## ttc-1 (TPR_REGION domain-containing protein), Caenorhabditis elegans

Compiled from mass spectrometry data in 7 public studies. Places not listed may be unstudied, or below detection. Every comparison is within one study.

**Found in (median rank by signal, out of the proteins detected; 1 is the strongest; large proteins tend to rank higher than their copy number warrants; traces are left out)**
- whole organism	#2000 of 4000 (4 studies, 1400 to 2900)
- gonad	#1700 of 2700 (1 study)
- young adult	#2600 of 4900 (1 study)
- whole animal	#3200 of 6000 (1 study)